## Gallus gallus COL9A1 – Collagen alpha-1(IX) chain

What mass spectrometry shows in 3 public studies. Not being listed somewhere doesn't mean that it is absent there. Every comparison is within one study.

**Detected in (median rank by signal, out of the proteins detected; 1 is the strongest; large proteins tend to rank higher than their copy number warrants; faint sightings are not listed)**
- blood plasma; rank 150 of 660 (1 study)

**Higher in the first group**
- day 15 vs day 1 of chondrogenic culture [chondrogenic micromass cultures from chicken embryonic limb bud chondroprogenitor cells]: 9.4× (n=3)
- day 6 vs day 1 of chondrogenic culture [chondrogenic micromass cultures from chicken embryonic limb bud chondroprogenitor cells]: 1.6× (n=3)

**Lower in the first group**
- severe necrotic enteritis vs control [blood plasma of broiler chickens]: 1.9× (n=9)